Gallus gallus PFKP ATP-dependent 6-phosphofructokinase

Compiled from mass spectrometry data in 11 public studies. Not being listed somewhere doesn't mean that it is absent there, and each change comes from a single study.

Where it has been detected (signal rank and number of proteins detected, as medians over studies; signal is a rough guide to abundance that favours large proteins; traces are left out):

• embryonic fibroblasts — no. 92 of 2300 (1 study)
• DT40 cells — no. 160 of 5100 (2 studies, 150 to 170)
• brain — no. 200 of 6300 (1 study)
• chondrogenic micromass culture — no. 690 of 5900 (1 study)
• bursa of Fabricius (Gallus gallus with Reticuloendotheliosis virus) — no. 890 of 5600 (1 study)
• midbrain — no. 1200 of 5800 (1 study)
• skeletal muscle — no. 680 of 1000 (1 study)
• liver — no. 2600 of 5300 (1 study)

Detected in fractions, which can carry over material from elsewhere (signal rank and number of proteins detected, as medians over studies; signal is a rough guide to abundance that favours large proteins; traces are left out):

• pectoralis major muscle, sarcoplasmic reticulum — no. 450 of 1700 (1 study)
• DT40 cells, chromatin — no. 1200 of 4200 (1 study)

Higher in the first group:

• chondrogenic micromass cultures from chicken embryonic limb bud chondroprogenitor cells; day 15 vs day 1 of chondrogenic culture: 4.3× (n=3)
• chondrogenic micromass cultures from chicken embryonic limb bud chondroprogenitor cells; day 6 vs day 1 of chondrogenic culture: 2.4× (n=3)

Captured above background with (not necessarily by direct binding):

• pull-downs of centriolar satellites from sucrose gradient fractions of chicken DT40 cells expressing PCM1-GFP; anti-GFP pull-down of PCM1-GFP vs IgG control pull-down: 17× (n=5)
• pull-downs of centriolar satellites from sucrose gradient fractions of chicken STIL knockout DT40 cells expressing PCM1-GFP; anti-GFP pull-down of PCM1-GFP vs IgG control pull-down, in STIL knockout cells: 12× (n=4)
• pull-downs of centriolar satellites from sucrose gradient fractions of chicken CEP152 knockout DT40 cells expressing PCM1-GFP; anti-GFP pull-down of PCM1-GFP vs IgG control pull-down, in CEP152 knockout cells: 13× (n=3)

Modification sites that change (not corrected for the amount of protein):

• T783 phosphorylation (A0A1D5NYM1): chicken embryos (blastoderm); 4 h incubation at 37.8 °C vs diapause: 2.2× lower (n=3)